Bacillus subtilis sdhC (Succinate dehydrogenase cytochrome b558 subunit)

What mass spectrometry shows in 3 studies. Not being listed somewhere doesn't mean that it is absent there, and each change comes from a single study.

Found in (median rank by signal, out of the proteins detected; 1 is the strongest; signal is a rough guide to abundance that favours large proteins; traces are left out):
- cultured cells | no. 1000 of 1800 (1 study)

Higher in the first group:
- Bacillus subtilis PY79 wild-type cells; 3% ethanol (60 min) vs untreated: 1.6-fold (n=3)

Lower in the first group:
- pellicle biofilm of Bacillus subtilis NCIB 3610; 20 h vs 8 h of biofilm growth: quantified only in 8 h (n=3)
- pellicle biofilm of Bacillus subtilis NCIB 3610; 32 h vs 8 h of biofilm growth: quantified only in 8 h (n=3)